# PE 18:3_22:6

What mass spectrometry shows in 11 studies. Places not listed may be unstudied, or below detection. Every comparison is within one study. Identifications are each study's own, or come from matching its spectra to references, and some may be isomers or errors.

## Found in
liver (Mus musculus) — 4 studies
heart (Mus musculus) — 3 studies
skeletal muscle (Danio rerio) — 1 study
MIA PaCa-2 cells (Homo sapiens) — 1 study
skeletal muscle (Mus musculus) — 1 study
retina (Mus musculus) — 1 study
liver tumor (Mus musculus) — 1 study

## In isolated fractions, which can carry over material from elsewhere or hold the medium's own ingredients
heart, mitochondria (Mus musculus) — 1 study
skeletal muscle, mitochondria (Mus musculus) — 1 study

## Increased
cardiomyocyte-specific Pla2g6 knockout vs wild type, both after transverse aortic constriction, in hearts of adult male C57BL/6J mice: 1.6× (n=5)
maternal LPS (5 h) vs vehicle, in liver of female fetuses of C57BL/6JRj mice at gestation day 17: 1.6× (n=8)

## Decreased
Fads2 knockout vs wild type, in liver of 8-10 week old male C57BL/6J mice: 1.6× (n=3)